SCO1, Uncharacterized protein in Gallus gallus

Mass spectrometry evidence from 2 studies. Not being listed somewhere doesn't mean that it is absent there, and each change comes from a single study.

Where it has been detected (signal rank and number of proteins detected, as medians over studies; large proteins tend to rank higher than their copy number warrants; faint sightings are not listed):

chondrogenic micromass culture: #1700 of 5900 (1 study)
midbrain: #1800 of 5800 (1 study)

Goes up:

day 15 vs day 1 of chondrogenic culture — chondrogenic micromass cultures from chicken embryonic limb bud chondroprogenitor cells — 1.6× (n=3)